## DNAJC1 – DnaJ homolog subfamily C member 1 in Canis lupus

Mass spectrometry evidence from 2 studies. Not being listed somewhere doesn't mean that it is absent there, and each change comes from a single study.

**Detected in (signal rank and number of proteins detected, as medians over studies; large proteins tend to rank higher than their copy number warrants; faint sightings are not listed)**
- endothelial colony-forming cells [no. 4800 of 7200 (1 study)]

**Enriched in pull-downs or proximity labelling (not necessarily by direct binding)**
- claudin 18.1 pull-down vs GFP alone [anti-GFP pull-downs from MDCK-C7 cells expressing tagged human claudins or GFP]: 2.2× (n=4)
- claudin 24 pull-down vs GFP alone [anti-GFP pull-downs from MDCK-C7 cells expressing tagged human claudins or GFP]: 2.1× (n=4)